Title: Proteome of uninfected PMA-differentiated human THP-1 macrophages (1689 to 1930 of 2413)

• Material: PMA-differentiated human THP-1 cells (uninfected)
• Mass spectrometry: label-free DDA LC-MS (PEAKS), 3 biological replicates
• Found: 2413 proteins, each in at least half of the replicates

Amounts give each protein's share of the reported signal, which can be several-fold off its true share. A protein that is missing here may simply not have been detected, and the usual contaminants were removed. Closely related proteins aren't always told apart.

{"gene name": "NOB1", "share (ppm)": 17, "found in": "2/3"}
{"gene name": "GAPVD1", "share (ppm)": 17, "found in": "2/3"}
{"gene name": "HGS", "share (ppm)": 17, "found in": "2/3"}
{"gene name": "SPG21", "share (ppm)": 17, "found in": "3/3"}
{"gene name": "POLR1C", "share (ppm)": 17, "found in": "3/3"}
{"gene name": "SULT1A1", "share (ppm)": 17, "found in": "2/3"}
{"gene name": "EEF1A2", "share (ppm)": 17, "found in": "2/3"}
{"gene name": "GFM1", "share (ppm)": 17, "found in": "2/3"}
{"gene name": "RHEB", "share (ppm)": 17, "found in": "3/3"}
{"gene name": "NELFB", "share (ppm)": 17, "found in": "3/3"}
{"gene name": "BST2", "share (ppm)": 17, "found in": "2/3"}
{"gene name": "EXOC8", "share (ppm)": 17, "found in": "2/3"}
{"gene name": "MTSS1", "share (ppm)": 17, "found in": "3/3"}
{"gene name": "RAP2B", "share (ppm)": 17, "found in": "3/3"}
{"gene name": "SEL1L", "share (ppm)": 17, "found in": "3/3"}
{"gene name": "SCFD1", "share (ppm)": 17, "found in": "2/3"}
{"gene name": "RAB5A", "share (ppm)": 17, "found in": "3/3"}
{"gene name": "DPM3", "share (ppm)": 17, "found in": "2/3"}
{"gene name": "RAB1A", "share (ppm)": 17, "found in": "3/3"}
{"gene name": "NENF", "share (ppm)": 16, "found in": "2/3"}
{"gene name": "SLC37A2", "share (ppm)": 16, "found in": "2/3"}
{"gene name": "TUBG1", "share (ppm)": 16, "found in": "2/3"}
{"gene name": "PBDC1", "share (ppm)": 16, "found in": "2/3"}
{"gene name": "WBP2", "share (ppm)": 16, "found in": "2/3"}
{"gene name": "OVCA2", "share (ppm)": 16, "found in": "2/3"}
{"gene name": "IDE", "share (ppm)": 16, "found in": "2/3"}
{"gene name": "SCAMP1", "share (ppm)": 16, "found in": "3/3"}
{"gene name": "ATP6AP2", "share (ppm)": 16, "found in": "2/3"}
{"gene name": "PTPN11", "share (ppm)": 16, "found in": "2/3"}
{"gene name": "MARK2", "share (ppm)": 16, "found in": "2/3"}
{"gene name": "FAHD2A", "share (ppm)": 16, "found in": "2/3"}
{"gene name": "NDUFC2", "share (ppm)": 16, "found in": "2/3"}
{"gene name": "WASHC2A", "share (ppm)": 16, "found in": "2/3"}
{"gene name": "SF3B6", "share (ppm)": 16, "found in": "3/3"}
{"gene name": "LYAR", "share (ppm)": 16, "found in": "3/3"}
{"gene name": "RAVER1", "share (ppm)": 16, "found in": "3/3"}
{"gene name": "ACO1", "share (ppm)": 16, "found in": "2/3"}
{"gene name": "TRAM1", "share (ppm)": 16, "found in": "3/3"}
{"gene name": "TRIP12", "share (ppm)": 16, "found in": "2/3"}
{"gene name": "C8orf33", "share (ppm)": 16, "found in": "2/3"}
{"gene name": "HDAC1", "share (ppm)": 16, "found in": "2/3"}
{"gene name": "PAFAH1B3", "share (ppm)": 16, "found in": "2/3"}
{"gene name": "COL6A1", "share (ppm)": 16, "found in": "2/3"}
{"gene name": "ABCD1", "share (ppm)": 16, "found in": "2/3"}
{"gene name": "CSNK2A2", "share (ppm)": 16, "found in": "2/3"}
{"gene name": "SLC35B2", "share (ppm)": 15, "found in": "3/3"}
{"gene name": "EXOSC6", "share (ppm)": 15, "found in": "3/3"}
{"gene name": "ABCF2", "share (ppm)": 15, "found in": "2/3"}
{"gene name": "PGP", "share (ppm)": 15, "found in": "3/3"}
{"gene name": "POLDIP3", "share (ppm)": 15, "found in": "3/3"}
{"gene name": "ACP3", "share (ppm)": 15, "found in": "2/3"}
{"gene name": "RNASEH2C", "share (ppm)": 15, "found in": "3/3"}
{"gene name": "GLB1", "share (ppm)": 15, "found in": "3/3"}
{"gene name": "OPLAH", "share (ppm)": 15, "found in": "2/3"}
{"gene name": "CSTF1", "share (ppm)": 15, "found in": "3/3"}
{"gene name": "CRK", "share (ppm)": 15, "found in": "3/3"}
{"gene name": "ATAD1", "share (ppm)": 15, "found in": "3/3"}
{"gene name": "ACAA1", "share (ppm)": 15, "found in": "2/3"}
{"gene name": "PPP2R5D", "share (ppm)": 15, "found in": "2/3"}
{"gene name": "CASP3", "share (ppm)": 15, "found in": "2/3"}
{"gene name": "NCAM1", "share (ppm)": 15, "found in": "3/3"}
{"gene name": "RER1", "share (ppm)": 15, "found in": "2/3"}
{"gene name": "RING1", "share (ppm)": 15, "found in": "3/3"}
{"gene name": "NDUFS4", "share (ppm)": 15, "found in": "2/3"}
{"gene name": "AP3M1", "share (ppm)": 15, "found in": "2/3"}
{"gene name": "DNAJC9", "share (ppm)": 15, "found in": "2/3"}
{"gene name": "RFTN1", "share (ppm)": 15, "found in": "3/3"}
{"gene name": "PTGES2", "share (ppm)": 15, "found in": "3/3"}
{"gene name": "PPP1CC", "share (ppm)": 15, "found in": "3/3"}
{"gene name": "SNW1", "share (ppm)": 15, "found in": "2/3"}
{"gene name": "LPXN", "share (ppm)": 15, "found in": "2/3"}
{"gene name": "RELA", "share (ppm)": 14, "found in": "3/3"}
{"gene name": "NIFK", "share (ppm)": 14, "found in": "3/3"}
{"gene name": "ABI1", "share (ppm)": 14, "found in": "2/3"}
{"gene name": "STOM", "share (ppm)": 14, "found in": "3/3"}
{"gene name": "RAB35", "share (ppm)": 14, "found in": "2/3"}
{"gene name": "RCSD1", "share (ppm)": 14, "found in": "2/3"}
{"gene name": "ENOPH1", "share (ppm)": 14, "found in": "2/3"}
{"gene name": "GABARAP", "share (ppm)": 14, "found in": "2/3"}
{"gene name": "SEPTIN6", "share (ppm)": 14, "found in": "2/3"}
{"gene name": "PRPS2", "share (ppm)": 14, "found in": "2/3"}
{"gene name": "PPP5C", "share (ppm)": 14, "found in": "3/3"}
{"gene name": "SP100", "share (ppm)": 14, "found in": "2/3"}
{"gene name": "DCTD", "share (ppm)": 14, "found in": "2/3"}
{"gene name": "CRTAP", "share (ppm)": 14, "found in": "2/3"}
{"gene name": "PPP1R18", "share (ppm)": 14, "found in": "3/3"}
{"gene name": "CHMP4A", "share (ppm)": 14, "found in": "2/3"}
{"gene name": "KRR1", "share (ppm)": 14, "found in": "3/3"}
{"gene name": "H1-2", "share (ppm)": 14, "found in": "2/3"}
{"gene name": "PPP6C", "share (ppm)": 14, "found in": "3/3"}
{"gene name": "PRKACA", "share (ppm)": 14, "found in": "2/3"}
{"gene name": "NUP214", "share (ppm)": 14, "found in": "3/3"}
{"gene name": "HMGN5", "share (ppm)": 14, "found in": "3/3"}
{"gene name": "GSR", "share (ppm)": 14, "found in": "2/3"}
{"gene name": "PRP4K", "share (ppm)": 14, "found in": "2/3"}
{"gene name": "SUPT4H1", "share (ppm)": 14, "found in": "2/3"}
{"gene name": "MRPL49", "share (ppm)": 13, "found in": "3/3"}
{"gene name": "COPS6", "share (ppm)": 13, "found in": "2/3"}
{"gene name": "BCAS2", "share (ppm)": 13, "found in": "2/3"}
{"gene name": "FKBP5", "share (ppm)": 13, "found in": "2/3"}
{"gene name": "PUS1", "share (ppm)": 13, "found in": "3/3"}
{"gene name": "TCEA1", "share (ppm)": 13, "found in": "2/3"}
{"gene name": "MTX2", "share (ppm)": 13, "found in": "2/3"}
{"gene name": "ADAM17", "share (ppm)": 13, "found in": "2/3"}
{"gene name": "ATP6AP1", "share (ppm)": 13, "found in": "3/3"}
{"gene name": "WDR77", "share (ppm)": 13, "found in": "2/3"}
{"gene name": "ZNF638", "share (ppm)": 13, "found in": "2/3"}
{"gene name": "GPS1", "share (ppm)": 13, "found in": "2/3"}
{"gene name": "OSBP", "share (ppm)": 13, "found in": "2/3"}
{"gene name": "PHPT1", "share (ppm)": 13, "found in": "3/3"}
{"gene name": "LIMA1", "share (ppm)": 13, "found in": "2/3"}
{"gene name": "GNB4", "share (ppm)": 13, "found in": "2/3"}
{"gene name": "SEC16A", "share (ppm)": 13, "found in": "3/3"}
{"gene name": "BCKDHA", "share (ppm)": 13, "found in": "2/3"}
{"gene name": "LILRB4", "share (ppm)": 13, "found in": "2/3"}
{"gene name": "MICOS10", "share (ppm)": 13, "found in": "2/3"}
{"gene name": "LARP4B", "share (ppm)": 12, "found in": "3/3"}
{"gene name": "CCDC47", "share (ppm)": 12, "found in": "2/3"}
{"gene name": "TACO1", "share (ppm)": 12, "found in": "2/3"}
{"gene name": "SRP19", "share (ppm)": 12, "found in": "2/3"}
{"gene name": "TNPO3", "share (ppm)": 12, "found in": "2/3"}
{"gene name": "RABGGTB", "share (ppm)": 12, "found in": "3/3"}
{"gene name": "DHCR24", "share (ppm)": 12, "found in": "2/3"}
{"gene name": "SORD", "share (ppm)": 12, "found in": "2/3"}
{"gene name": "MMGT1", "share (ppm)": 12, "found in": "2/3"}
{"gene name": "LSM12", "share (ppm)": 12, "found in": "2/3"}
{"gene name": "GMPPB", "share (ppm)": 12, "found in": "2/3"}
{"gene name": "PLOD1", "share (ppm)": 12, "found in": "2/3"}
{"gene name": "DERA", "share (ppm)": 12, "found in": "3/3"}
{"gene name": "INTS3", "share (ppm)": 12, "found in": "2/3"}
{"gene name": "RABL6", "share (ppm)": 12, "found in": "2/3"}
{"gene name": "RBM17", "share (ppm)": 12, "found in": "2/3"}
{"gene name": "MRPL16", "share (ppm)": 12, "found in": "3/3"}
{"gene name": "TREM2", "share (ppm)": 12, "found in": "2/3"}
{"gene name": "NOLC1", "share (ppm)": 12, "found in": "2/3"}
{"gene name": "RAD23A", "share (ppm)": 12, "found in": "2/3"}
{"gene name": "NDUFS5", "share (ppm)": 12, "found in": "3/3"}
{"gene name": "PRRC2A", "share (ppm)": 12, "found in": "2/3"}
{"gene name": "GTF2F2", "share (ppm)": 12, "found in": "2/3"}
{"gene name": "GTPBP1", "share (ppm)": 12, "found in": "3/3"}
{"gene name": "SIGMAR1", "share (ppm)": 12, "found in": "2/3"}
{"gene name": "FKBP8", "share (ppm)": 12, "found in": "2/3"}
{"gene name": "ALAD", "share (ppm)": 12, "found in": "2/3"}
{"gene name": "EIF2B5", "share (ppm)": 12, "found in": "2/3"}
{"gene name": "GLRX5", "share (ppm)": 12, "found in": "2/3"}
{"gene name": "INF2", "share (ppm)": 12, "found in": "2/3"}
{"gene name": "ZNF326", "share (ppm)": 12, "found in": "3/3"}
{"gene name": "PDE12", "share (ppm)": 12, "found in": "3/3"}
{"gene name": "POLR2A", "share (ppm)": 12, "found in": "2/3"}
{"gene name": "AGO2", "share (ppm)": 12, "found in": "2/3"}
{"gene name": "PPM1A", "share (ppm)": 12, "found in": "2/3"}
{"gene name": "PPP1R9B", "share (ppm)": 12, "found in": "2/3"}
{"gene name": "MOV10", "share (ppm)": 12, "found in": "2/3"}
{"gene name": "XRCC1", "share (ppm)": 12, "found in": "3/3"}
{"gene name": "MACF1", "share (ppm)": 12, "found in": "2/3"}
{"gene name": "SCO2", "share (ppm)": 12, "found in": "2/3"}
{"gene name": "SMU1", "share (ppm)": 12, "found in": "2/3"}
{"gene name": "COA7", "share (ppm)": 11, "found in": "2/3"}
{"gene name": "GRIPAP1", "share (ppm)": 11, "found in": "3/3"}
{"gene name": "PLRG1", "share (ppm)": 11, "found in": "2/3"}
{"gene name": "BRK1", "share (ppm)": 11, "found in": "2/3"}
{"gene name": "SHC1", "share (ppm)": 11, "found in": "2/3"}
{"gene name": "DDI2", "share (ppm)": 11, "found in": "2/3"}
{"gene name": "ACSL3", "share (ppm)": 11, "found in": "2/3"}
{"gene name": "HDDC2", "share (ppm)": 11, "found in": "2/3"}
{"gene name": "NAA50", "share (ppm)": 11, "found in": "2/3"}
{"gene name": "RAB18", "share (ppm)": 11, "found in": "2/3"}
{"gene name": "ASMTL", "share (ppm)": 11, "found in": "2/3"}
{"gene name": "ZFAND1", "share (ppm)": 11, "found in": "3/3"}
{"gene name": "RTF2", "share (ppm)": 11, "found in": "2/3"}
{"gene name": "GNL1", "share (ppm)": 11, "found in": "2/3"}
{"gene name": "CTNND1", "share (ppm)": 11, "found in": "2/3"}
{"gene name": "DNPEP", "share (ppm)": 11, "found in": "2/3"}
{"gene name": "ACTR1B", "share (ppm)": 11, "found in": "2/3"}
{"gene name": "H6PD", "share (ppm)": 11, "found in": "3/3"}
{"gene name": "SNRPF", "share (ppm)": 11, "found in": "2/3"}
{"gene name": "ARFIP1", "share (ppm)": 11, "found in": "2/3"}
{"gene name": "VPS36", "share (ppm)": 11, "found in": "3/3"}
{"gene name": "POFUT1", "share (ppm)": 11, "found in": "3/3"}
{"gene name": "NDUFA7", "share (ppm)": 11, "found in": "2/3"}
{"gene name": "COQ9", "share (ppm)": 11, "found in": "2/3"}
{"gene name": "CKAP5", "share (ppm)": 11, "found in": "2/3"}
{"gene name": "HNMT", "share (ppm)": 11, "found in": "2/3"}
{"gene name": "VAPB", "share (ppm)": 11, "found in": "2/3"}
{"gene name": "PDIA5", "share (ppm)": 11, "found in": "2/3"}
{"gene name": "C1orf50", "share (ppm)": 11, "found in": "3/3"}
{"gene name": "GOLGA2", "share (ppm)": 11, "found in": "2/3"}
{"gene name": "TBCE", "share (ppm)": 11, "found in": "2/3"}
{"gene name": "CYBB", "share (ppm)": 11, "found in": "2/3"}
{"gene name": "PARP9", "share (ppm)": 11, "found in": "3/3"}
{"gene name": "USP10", "share (ppm)": 11, "found in": "2/3"}
{"gene name": "APOOL", "share (ppm)": 11, "found in": "2/3"}
{"gene name": "ACTBL2", "share (ppm)": 11, "found in": "3/3"}
{"gene name": "MIX23", "share (ppm)": 11, "found in": "2/3"}
{"gene name": "DNAJB1", "share (ppm)": 10, "found in": "2/3"}
{"gene name": "CC2D1B", "share (ppm)": 10, "found in": "3/3"}
{"gene name": "DDX3Y", "share (ppm)": 10, "found in": "2/3"}
{"gene name": "EMC7", "share (ppm)": 10, "found in": "2/3"}
{"gene name": "PEPD", "share (ppm)": 10, "found in": "2/3"}
{"gene name": "PDCD4", "share (ppm)": 10, "found in": "2/3"}
{"gene name": "LEMD3", "share (ppm)": 10, "found in": "2/3"}
{"gene name": "GABPA", "share (ppm)": 10, "found in": "2/3"}
{"gene name": "CD81", "share (ppm)": 10, "found in": "2/3"}
{"gene name": "TSR1", "share (ppm)": 10, "found in": "2/3"}
{"gene name": "STK38L", "share (ppm)": 10, "found in": "3/3"}
{"gene name": "SNX12", "share (ppm)": 10, "found in": "2/3"}
{"gene name": "HSPA14", "share (ppm)": 10, "found in": "2/3"}
{"gene name": "ABHD16A", "share (ppm)": 10, "found in": "2/3"}
{"gene name": "DHRS3", "share (ppm)": 10, "found in": "3/3"}
{"gene name": "RPL7L1", "share (ppm)": 10, "found in": "2/3"}
{"gene name": "FAM98B", "share (ppm)": 10, "found in": "2/3"}
{"gene name": "ITM2B", "share (ppm)": 10, "found in": "3/3"}
{"gene name": "PBXIP1", "share (ppm)": 9.9, "found in": "3/3"}
{"gene name": "SNX27", "share (ppm)": 9.9, "found in": "3/3"}
{"gene name": "BAIAP2", "share (ppm)": 9.9, "found in": "2/3"}
{"gene name": "PDCD11", "share (ppm)": 9.9, "found in": "2/3"}
{"gene name": "ACTL6A", "share (ppm)": 9.9, "found in": "2/3"}
{"gene name": "NLN", "share (ppm)": 9.8, "found in": "2/3"}
{"gene name": "SNF8", "share (ppm)": 9.8, "found in": "2/3"}
{"gene name": "SMS", "share (ppm)": 9.7, "found in": "2/3"}
{"gene name": "MRPL11", "share (ppm)": 9.7, "found in": "3/3"}
{"gene name": "GOLT1B", "share (ppm)": 9.7, "found in": "2/3"}
{"gene name": "DIS3", "share (ppm)": 9.6, "found in": "2/3"}
{"gene name": "BCAP29", "share (ppm)": 9.6, "found in": "2/3"}
{"gene name": "QDPR", "share (ppm)": 9.6, "found in": "3/3"}
{"gene name": "SLTM", "share (ppm)": 9.6, "found in": "2/3"}
{"gene name": "ADPRS", "share (ppm)": 9.6, "found in": "3/3"}
{"gene name": "XPO5", "share (ppm)": 9.5, "found in": "3/3"}
{"gene name": "ASL", "share (ppm)": 9.5, "found in": "2/3"}
{"gene name": "S100A8", "share (ppm)": 9.5, "found in": "2/3"}
{"gene name": "PDXDC1", "share (ppm)": 9.5, "found in": "3/3"}
{"gene name": "TSFM", "share (ppm)": 9.5, "found in": "2/3"}
{"gene name": "PEX14", "share (ppm)": 9.5, "found in": "3/3"}
{"gene name": "ERGIC3", "share (ppm)": 9.5, "found in": "2/3"}
{"gene name": "UNC45A", "share (ppm)": 9.4, "found in": "2/3"}
{"gene name": "IRF3", "share (ppm)": 9.4, "found in": "2/3"}
{"gene name": "GRSF1", "share (ppm)": 9.4, "found in": "2/3"}
{"gene name": "BPNT1", "share (ppm)": 9.4, "found in": "2/3"}
{"gene name": "EIF4E2", "share (ppm)": 9.3, "found in": "2/3"}
{"gene name": "FCGRT", "share (ppm)": 9.2, "found in": "3/3"}
{"gene name": "SAMD9L", "share (ppm)": 9.2, "found in": "2/3"}
{"gene name": "NUFIP2", "share (ppm)": 9.2, "found in": "2/3"}